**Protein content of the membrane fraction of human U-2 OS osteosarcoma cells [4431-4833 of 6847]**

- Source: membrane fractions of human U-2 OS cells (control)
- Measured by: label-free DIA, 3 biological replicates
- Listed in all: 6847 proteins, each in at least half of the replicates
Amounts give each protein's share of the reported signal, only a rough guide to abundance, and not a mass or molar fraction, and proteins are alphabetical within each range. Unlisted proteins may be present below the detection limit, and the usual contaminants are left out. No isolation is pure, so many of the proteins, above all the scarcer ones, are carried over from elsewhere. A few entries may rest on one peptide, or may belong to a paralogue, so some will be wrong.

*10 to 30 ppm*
A4GALT (Lactosylceramide 4-alpha-galactosyltransferase); ABCD1 (ATP-binding cassette sub-family D member 1); ACOT2 (Acyl-coenzyme A thioesterase 2, mitochondrial); ACTR1B (Beta-centractin); ADAMTS12 (A disintegrin and metalloproteinase with thrombospondin motifs 12); ADK (Adenosine kinase); ADNP2 (Activity-dependent neuroprotector homeobox protein 2); ADSS2 (Adenylosuccinate synthetase isozyme 2); AGL (Glycogen debranching enzyme).
AGPAT4 (1-acyl-sn-glycerol-3-phosphate acyltransferase delta); AHCYL2 (Adenosylhomocysteinase 3); AKAP17A (A-kinase anchor protein 17A); AKTIP (AKT-interacting protein); ANXA4 (Annexin A4); AP1G2 (AP-1 complex subunit gamma-like 2); AREL1 (Apoptosis-resistant E3 ubiquitin protein ligase 1); ARFGAP2 (ADP-ribosylation factor GTPase-activating protein 2); ARFIP2 (Arfaptin-2).
ARHGEF11 (Rho guanine nucleotide exchange factor 11); ARL10 (ADP-ribosylation factor-like protein 10); ASAP1 (Arf-GAP with SH3 domain, ANK repeat and PH domain-containing protein 1); ATM (Serine-protein kinase ATM); ATP13A3 (Polyamine-transporting ATPase 13A3); ATP9A (Probable phospholipid-transporting ATPase IIA); ATXN10 (Ataxin-10); ATXN2 (Ataxin-2); AUH (Methylglutaconyl-CoA hydratase, mitochondrial).
B9D1 (B9 domain-containing protein 1); BAZ1B (Tyrosine-protein kinase BAZ1B); BCKDK (Branched-chain alpha-ketoacid dehydrogenase kinase); BCL2L12 (Bcl-2-like protein 12); BLTP2 (Bridge-like lipid transfer protein family member 2); BMI1 (Polycomb complex protein BMI-1); BOK (Bcl-2-related ovarian killer protein); BRI3BP (BRI3-binding protein); C19orf47 (Uncharacterized protein C19orf47).
C1D (Nuclear nucleic acid-binding protein C1D); C1orf43 (Protein C1orf43); C2CD5 (C2 domain-containing protein 5); C6orf136 (Uncharacterized protein C6orf136); CAMLG (Guided entry of tail-anchored proteins factor CAMLG); CAPG (Macrophage-capping protein); CARM1 (Histone-arginine methyltransferase CARM1); CARNMT1 (Carnosine N-methyltransferase); CBARP (Voltage-dependent calcium channel beta subunit-associated regulatory protein).
CBX4 (E3 SUMO-protein ligase CBX4); CCDC137 (Coiled-coil domain-containing protein 137); CCDC25 (Coiled-coil domain-containing protein 25); CCDC6 (Coiled-coil domain-containing protein 6); CCN2 (CCN family member 2); CCNB2 (G2/mitotic-specific cyclin-B2); CCNO (Cyclin-O); CCS (Copper chaperone for superoxide dismutase); CDCA2 (Cell division cycle-associated protein 2).
CDCA3 (Cell division cycle-associated protein 3); CENPC (Centromere protein C); CENPX (Centromere protein X); CEP44 (Centrosomal protein of 44 kDa); CETN3 (Centrin-3); CHCHD5 (Coiled-coil-helix-coiled-coil-helix domain-containing protein 5); CHMP1A (Charged multivesicular body protein 1a); CHMP4B (Charged multivesicular body protein 4b); CHMP7 (Charged multivesicular body protein 7).
CIAO1 (Probable cytosolic iron-sulfur protein assembly protein CIAO1); CLCN6 (H(+)/Cl(-) exchange transporter 6); CLCN7 (H(+)/Cl(-) exchange transporter 7); CLK3 (Dual specificity protein kinase CLK3); CLN6 (Ceroid-lipofuscinosis neuronal protein 6); CLTCL1 (Clathrin heavy chain 2); CNNM4 (Metal transporter CNNM4); CNST (Consortin); COG8 (Conserved oligomeric Golgi complex subunit 8).
COMMD5 (COMM domain-containing protein 5); CPM (Carboxypeptidase M); CRCP (DNA-directed RNA polymerase III subunit RPC9); DENND11 (DENN domain-containing protein 11); DHX34 (Probable ATP-dependent RNA helicase DHX34); DIAPH3 (Protein diaphanous homolog 3); DNAAF5 (Dynein axonemal assembly factor 5); DNAH5 (Dynein axonemal heavy chain 5); DNAJB6 (DnaJ homolog subfamily B member 6).
DPY19L3 (Protein C-mannosyl-transferase DPY19L3); DPY19L4 (Probable C-mannosyltransferase DPY19L4); DSP (Desmoplakin); EDEM2 (ER degradation-enhancing alpha-mannosidase-like protein 2); EEPD1 (Endonuclease/exonuclease/phosphatase family domain-containing protein 1); EFNB1 (Ephrin-B1); EHBP1 (EH domain-binding protein 1); ELOVL7 (Very long chain fatty acid elongase 7); EMC6 (ER membrane protein complex subunit 6).
EPHA5 (Ephrin type-A receptor 5); EPHX2 (Bifunctional epoxide hydrolase 2); ERCC1 (DNA excision repair protein ERCC-1); ERCC6L (DNA excision repair protein ERCC-6-like); ERH (Enhancer of rudimentary homolog); EXTL2 (Exostosin-like 2); FAM234A (Protein FAM234A); FANCD2 (Fanconi anemia group D2 protein); FANCL (E3 ubiquitin-protein ligase FANCL).
FARP1 (FERM, ARHGEF and pleckstrin domain-containing protein 1); FASTKD1 (FAST kinase domain-containing protein 1, mitochondrial); FBXO22 (F-box only protein 22); FBXO7 (F-box only protein 7); FGFR1 (Fibroblast growth factor receptor 1); FHIP1A (FHF complex subunit HOOK-interacting protein 1A); FILIP1L (Filamin A-interacting protein 1-like); FN3KRP (Ketosamine-3-kinase); FNTA (Protein farnesyltransferase/geranylgeranyltransferase type-1 subunit alpha).
FOXI2 (Forkhead box protein I2); FRMD5 (FERM domain-containing protein 5); FUNDC2 (FUN14 domain-containing protein 2); GGT2P (Inactive glutathione hydrolase 2); GINS3 (DNA replication complex GINS protein PSF3); GNPTG (N-acetylglucosamine-1-phosphotransferase subunit gamma); GPNMB (Transmembrane glycoprotein NMB); GPR108 (Protein GPR108); GPR180 (Integral membrane protein GPR180).
GPR78 (G-protein coupled receptor 78); GPRIN1 (G protein-regulated inducer of neurite outgrowth 1); GRK2 (Beta-adrenergic receptor kinase 1); GTF2F2 (General transcription factor IIF subunit 2); GYS1 (Glycogen [starch] synthase, muscle); H2BC20P (Putative histone H2B type 2-C); HACD2 (Very-long-chain (3R)-3-hydroxyacyl-CoA dehydratase 2); HACL1 (2-hydroxyacyl-CoA lyase 1); HBS1L (HBS1-like protein).
HDAC3 (Histone deacetylase 3); HEATR6 (HEAT repeat-containing protein 6); HECTD1 (E3 ubiquitin-protein ligase HECTD1); HERC2 (E3 ubiquitin-protein ligase HERC2); HSD17B8 ((3R)-3-hydroxyacyl-CoA dehydrogenase); HSPB8 (Heat shock protein beta-8); IGFBP7 (Insulin-like growth factor-binding protein 7); IGSF3 (Immunoglobulin superfamily member 3); IGSF8 (Immunoglobulin superfamily member 8).
IL17RA (Interleukin-17 receptor A); ING1 (Inhibitor of growth protein 1); ING2 (Inhibitor of growth protein 2); INTS6 (Integrator complex subunit 6); IRF4 (Interferon regulatory factor 4); ISG15 (Ubiquitin-like protein ISG15); JMJD6 (Bifunctional arginine demethylase and lysyl-hydroxylase JMJD6); JMJD8 (JmjC domain-containing protein 8); KCP (Kielin/chordin-like protein).
KIAA1671 (Uncharacterized protein KIAA1671); KIF18A (Kinesin-like protein KIF18A); KIFAP3 (Kinesin-associated protein 3); KITLG (Kit ligand); KYAT1 (Kynurenine--oxoglutarate transaminase 1); LDHD (Probable D-lactate dehydrogenase, mitochondrial); LEMD2 (LEM domain-containing protein 2); LIFR (Leukemia inhibitory factor receptor); LMCD1 (LIM and cysteine-rich domains protein 1).
LPIN1 (Phosphatidate phosphatase LPIN1); LRCH3 (DISP complex protein LRCH3); LRRC20 (Leucine-rich repeat-containing protein 20); LSM14A (Protein LSM14 homolog A); MANBAL (Protein MANBAL); MAOB (Amine oxidase [flavin-containing] B); MAP2K1 (Dual specificity mitogen-activated protein kinase kinase 1); MAP6 (Microtubule-associated protein 6); MAT2B (Methionine adenosyltransferase 2 subunit beta).
MED6 (Mediator of RNA polymerase II transcription subunit 6); METAP1D (Methionine aminopeptidase 1D, mitochondrial); MFSD6 (Major facilitator superfamily domain-containing protein 6); MIB1 (E3 ubiquitin-protein ligase MIB1); MIS12 (Protein MIS12 homolog); MMP11 (Stromelysin-3); MON1B (Vacuolar fusion protein MON1 homolog B); MPV17L2 (Mpv17-like protein 2); MRM2 (rRNA methyltransferase 2, mitochondrial).
MRRF (Ribosome-recycling factor, mitochondrial); MSANTD4 (Myb/SANT-like DNA-binding domain-containing protein 4); MT-ND1 (NADH-ubiquinone oxidoreductase chain 1); MT-ND5 (NADH-ubiquinone oxidoreductase chain 5); MTARC1 (Mitochondrial amidoxime-reducing component 1); MTG2 (Mitochondrial ribosome-associated GTPase 2); MTRF1L (Peptide chain release factor 1-like, mitochondrial); MTX3 (Metaxin-3); NABP2 (SOSS complex subunit B1).
NCAPD3 (Condensin-2 complex subunit D3); NDN (Necdin); NDP (Norrin); NDST2 (Bifunctional heparan sulfate N-deacetylase/N-sulfotransferase 2); NDUFB6 (NADH dehydrogenase [ubiquinone] 1 beta subcomplex subunit 6); NEMP1 (Nuclear envelope integral membrane protein 1); NKTR (NK-tumor recognition protein); NOL8 (Nucleolar protein 8); NOP10 (H/ACA ribonucleoprotein complex subunit 3).
NOTCH3 (Neurogenic locus notch homolog protein 3); NPR2 (Atrial natriuretic peptide receptor 2); NR1D2 (Nuclear receptor subfamily 1 group D member 2); NRSN2 (Neurensin-2); NSUN3 (tRNA (cytosine(34)-C(5))-methyltransferase, mitochondrial); NTHL1 (Endonuclease III-like protein 1); NUMBL (Numb-like protein); NUP42 (Nucleoporin NUP42); ORMDL1 (ORM1-like protein 1).
OTUD4 (OTU domain-containing protein 4); OTULINL (Inactive ubiquitin thioesterase OTULINL); PAPOLG (Poly(A) polymerase gamma); PAPSS1 (Bifunctional 3'-phosphoadenosine 5'-phosphosulfate synthase 1); PARP2 (Poly [ADP-ribose] polymerase 2); PARP9 (Protein mono-ADP-ribosyltransferase PARP9); PATJ (InaD-like protein); PCDH7 (Protocadherin-7); PCDHB2 (Protocadherin beta-2).
PCNX3 (Pecanex-like protein 3); PDRG1 (p53 and DNA damage-regulated protein 1); PDSS1 (All trans-polyprenyl-diphosphate synthase PDSS1); PDZD8 (PDZ domain-containing protein 8); PEX16 (Peroxisomal membrane protein PEX16); PFN2 (Profilin-2); PGM3 (Phosphoacetylglucosamine mutase); PGP (Glycerol-3-phosphate phosphatase); PHACTR4 (Phosphatase and actin regulator 4).
PHF23 (PHD finger protein 23); PHIP (PH-interacting protein); PI4KA (Phosphatidylinositol 4-kinase alpha); PIGQ (Phosphatidylinositol N-acetylglucosaminyltransferase subunit Q); PIH1D1 (PIH1 domain-containing protein 1); PKD2 (Polycystin-2); PLA2G12A (Group XIIA secretory phospholipase A2); PLCD1 (1-phosphatidylinositol 4,5-bisphosphate phosphodiesterase delta-1); PLEKHA5 (Pleckstrin homology domain-containing family A member 5).
PLEKHM1 (Pleckstrin homology domain-containing family M member 1); PLS1 (Plastin-1); PLXNC1 (Plexin-C1); PNKD (Probable thioesterase PNKD); PNP (Purine nucleoside phosphorylase); PNPLA2 (Patatin-like phospholipase domain-containing protein 2); POLE3 (DNA polymerase epsilon subunit 3); POLR2A (DNA-directed RNA polymerase II subunit RPB1); PPIL3 (Peptidyl-prolyl cis-trans isomerase-like 3).
PPIL4 (Peptidyl-prolyl cis-trans isomerase-like 4); PPP6C (Serine/threonine-protein phosphatase 6 catalytic subunit); PRC1 (Protein regulator of cytokinesis 1); PRDM2 (PR domain zinc finger protein 2); PRKAR2B (cAMP-dependent protein kinase type II-beta regulatory subunit); PRRC2C (Protein PRRC2C); PSEN2 (Presenilin-2); PSMB5 (Proteasome subunit beta type-5); PSMD4 (26S proteasome non-ATPase regulatory subunit 4).
PSME3IP1 (PSME3-interacting protein); PSME4 (Proteasome activator complex subunit 4); PTBP2 (Polypyrimidine tract-binding protein 2); PTGR1 (Prostaglandin reductase 1); PTPN21 (Tyrosine-protein phosphatase non-receptor type 21); Q86TA4 (Putative uncharacterized protein FLJ44553); RASAL2 (Ras GTPase-activating protein nGAP); RBM38 (RNA-binding protein 38); RBM6 (RNA-binding protein 6).
RBM7 (RNA-binding protein 7); RBMS2 (RNA-binding motif, single-stranded-interacting protein 2); RBMXL1 (RNA binding motif protein, X-linked-like-1); RECK (Reversion-inducing cysteine-rich protein with Kazal motifs); RIC8A (Chaperone Ric-8A); RIF1 (Telomere-associated protein RIF1); RIPOR1 (Rho family-interacting cell polarization regulator 1); RNF11 (RING finger protein 11); RNF170 (E3 ubiquitin-protein ligase RNF170).
RPGR (X-linked retinitis pigmentosa GTPase regulator); RPL36A (Large ribosomal subunit protein eL42); RPP14 (Ribonuclease P protein subunit p14); RPS6KA1 (Ribosomal protein S6 kinase alpha-1); RSF1 (Remodeling and spacing factor 1); S100A13 (Protein S100-A13); SAP130 (Histone deacetylase complex subunit SAP130); SARAF (Store-operated calcium entry-associated regulatory factor); SARDH (Sarcosine dehydrogenase, mitochondrial).
SCYL3 (Protein-associating with the carboxyl-terminal domain of ezrin); SEC16A (Protein transport protein Sec16A); SENP1 (Sentrin-specific protease 1); SETD1A (Histone-lysine N-methyltransferase SETD1A); SFXN4 (Sideroflexin-4); SGF29 (SAGA-associated factor 29); SH3PXD2B (SH3 and PX domain-containing protein 2B); SIPA1 (Signal-induced proliferation-associated protein 1); SKIC2 (Superkiller complex protein 2).
SLC15A4 (Solute carrier family 15 member 4); SLC16A3 (Monocarboxylate transporter 4); SLC2A10 (Solute carrier family 2, facilitated glucose transporter member 10); SLC31A1 (High affinity copper uptake protein 1); SLC35A2 (UDP-galactose translocator); SLC39A11 (Zinc transporter ZIP11); SLC39A13 (Zinc transporter ZIP13); SLC7A11 (Cystine/glutamate transporter); SLC9A1 (Sodium/hydrogen exchanger 1).
SMARCA2 (SWI/SNF-related matrix-associated actin-dependent regulator of chromatin subfamily A member 2); SMC6 (Structural maintenance of chromosomes protein 6); SNAPIN (SNARE-associated protein Snapin); SNX21 (Sorting nexin-21); SPAG1 (Sperm-associated antigen 1); SPANXD (Sperm protein associated with the nucleus on the X chromosome D); SQOR (Sulfide:quinone oxidoreductase, mitochondrial); SRXN1 (Sulfiredoxin-1); ST7 (Suppressor of tumorigenicity 7 protein).
STBD1 (Starch-binding domain-containing protein 1); STIMATE (Store-operated calcium entry regulator STIMATE); STK16 (Serine/threonine-protein kinase 16); TAF5L (TAF5-like RNA polymerase II p300/CBP-associated factor-associated factor 65 kDa subunit 5L); TAF6L (TAF6-like RNA polymerase II p300/CBP-associated factor-associated factor 65 kDa subunit 6L); TAF8 (Transcription initiation factor TFIID subunit 8); TAF9 (Transcription initiation factor TFIID subunit 9); TAX1BP1 (Tax1-binding protein 1); TBCD (Tubulin-specific chaperone D).
TEPSIN (AP-4 complex accessory subunit Tepsin); TEX13B (Testis-expressed protein 13B); TGFBR3 (Transforming growth factor beta receptor type 3); TIPRL (TIP41-like protein); TJAP1 (Tight junction-associated protein 1); TMCO4 (Transmembrane and coiled-coil domain-containing protein 4); TMEM129 (E3 ubiquitin-protein ligase TM129); TMEM184C (Transmembrane protein 184C); TMEM234 (Transmembrane protein 234).
TMEM9 (Proton-transporting V-type ATPase complex assembly regulator TMEM9); TNPO2 (Transportin-2); TPP2 (Tripeptidyl-peptidase 2); TRAPPC2L (Trafficking protein particle complex subunit 2-like protein); TRAPPC6B (Trafficking protein particle complex subunit 6B); TSEN34 (tRNA-splicing endonuclease subunit Sen34); TTC17 (Tetratricopeptide repeat protein 17); TWNK (Twinkle mtDNA helicase); UBA2 (SUMO-activating enzyme subunit 2).
UBA3 (NEDD8-activating enzyme E1 catalytic subunit); UBASH3B (Ubiquitin-associated and SH3 domain-containing protein B); UBE2D1 (Ubiquitin-conjugating enzyme E2 D1); UBE2J1 (Ubiquitin-conjugating enzyme E2 J1); UBFD1 (Ubiquitin domain-containing protein UBFD1); UBIAD1 (UbiA prenyltransferase domain-containing protein 1); UBL4A (Ubiquitin-like protein 4A); UNC119B (Protein unc-119 homolog B); UNC45A (Protein unc-45 homolog A).
USP12 (Ubiquitin carboxyl-terminal hydrolase 12); USP42 (Ubiquitin carboxyl-terminal hydrolase 42); UTP14C (U3 small nucleolar RNA-associated protein 14 homolog C); VAV2 (Guanine nucleotide exchange factor VAV2); VPS28 (Vacuolar protein sorting-associated protein 28 homolog); VPS8 (Vacuolar protein sorting-associated protein 8 homolog); VPS9D1 (VPS9 domain-containing protein 1); WDR26 (WD repeat-containing protein 26); WDR55 (WD repeat-containing protein 55).
WFDC13 (WAP four-disulfide core domain protein 13); WWOX (WW domain-containing oxidoreductase); XRCC3 (DNA repair protein XRCC3); YEATS2 (YEATS domain-containing protein 2); YTHDC1 (YTH domain-containing protein 1); ZBTB10 (Zinc finger and BTB domain-containing protein 10); ZBTB49 (Zinc finger and BTB domain-containing protein 49); ZDHHC5 (Palmitoyltransferase ZDHHC5); ZMIZ1 (Zinc finger MIZ domain-containing protein 1).
ZMYM2 (Zinc finger MYM-type protein 2); ZNF654 (Zinc finger protein 654); ZNF830 (Zinc finger protein 830); ZWILCH (Protein zwilch homolog).

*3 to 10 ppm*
ACHE (Acetylcholinesterase); ACTN3 (Alpha-actinin-3); BOLA1 (BolA-like protein 1); CACTIN (Splicing factor Cactin); CBX8 (Chromobox protein homolog 8); CD34 (Hematopoietic progenitor cell antigen CD34); CDC42BPB (Serine/threonine-protein kinase MRCK beta); CENPV (Centromere protein V); CLNS1A (Methylosome subunit pICln); CMC4 (Cx9C motif-containing protein 4); COMMD7 (COMM domain-containing protein 7); CPVL (Probable serine carboxypeptidase CPVL); CTDNEP1 (CTD nuclear envelope phosphatase 1); CTDSPL (CTD small phosphatase-like protein); CYP2S1 (Cytochrome P450 2S1); FAM241A (Uncharacterized protein FAM241A); FN1 (Fibronectin); GAK (Cyclin-G-associated kinase); HMGCR (3-hydroxy-3-methylglutaryl-coenzyme A reductase); ITSN2 (Intersectin-2); KAT7 (Histone acetyltransferase KAT7); MASTL (Serine/threonine-protein kinase greatwall); MFAP1 (Microfibrillar-associated protein 1); NAA40 (N-alpha-acetyltransferase 40); NDUFA3 (NADH dehydrogenase [ubiquinone] 1 alpha subcomplex subunit 3); NDUFC1 (NADH dehydrogenase [ubiquinone] 1 subunit C1, mitochondrial); NOL3 (Nucleolar protein 3).
OSMR (Oncostatin-M-specific receptor subunit beta); POLR1F (DNA-directed RNA polymerase I subunit RPA43); PRR3 (Proline-rich protein 3); RPAP1 (RNA polymerase II-associated protein 1); SFXN2 (Sideroflexin-2); SGO2 (Shugoshin 2); SLC39A3 (Zinc transporter ZIP3); ST3GAL5 (Lactosylceramide alpha-2,3-sialyltransferase); TBCC (Tubulin-specific chaperone C); TBCE (Tubulin-specific chaperone E); THAP12 (52 kDa repressor of the inhibitor of the protein kinase); THG1L (Probable tRNA(His) guanylyltransferase); TRIOBP (TRIO and F-actin-binding protein); TYW1 (S-adenosyl-L-methionine-dependent tRNA 4-demethylwyosine synthase TYW1); UBE2M (NEDD8-conjugating enzyme Ubc12); UBE2T (Ubiquitin-conjugating enzyme E2 T); VAMP8 (Vesicle-associated membrane protein 8); WDR70 (WD repeat-containing protein 70); WEE2 (Wee1-like protein kinase 2); ZCCHC3 (Zinc finger CCHC domain-containing protein 3); ZHX3 (Zinc fingers and homeoboxes protein 3).